== TWF2 (TWF2 protein) in Bos taurus [A2VDX0] ==

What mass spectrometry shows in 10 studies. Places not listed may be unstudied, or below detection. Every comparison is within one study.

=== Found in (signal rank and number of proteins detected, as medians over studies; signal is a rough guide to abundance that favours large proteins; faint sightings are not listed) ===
rumen epithelium | #540 of 3000 (1 study)
milk somatic cells | #390 of 1500 (1 study)
myoblasts | #1100 of 4800 (1 study)
corpus luteum | #710 of 1700 (1 study)
testis | #1200 of 4400 (1 study)
arcuate nucleus | #1700 of 4300 (1 study)
submandibular gland | #1500 of 3100 (1 study)
granulosa cells | #2000 of 4100 (1 study)
anterior pituitary | #1900 of 3800 (1 study)
kidney | #2500 of 5200 (1 study)

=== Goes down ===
pregnancy month >7 vs month 1-2, in corpus luteum of German Fleckvieh dairy cows: 2-fold (n=8)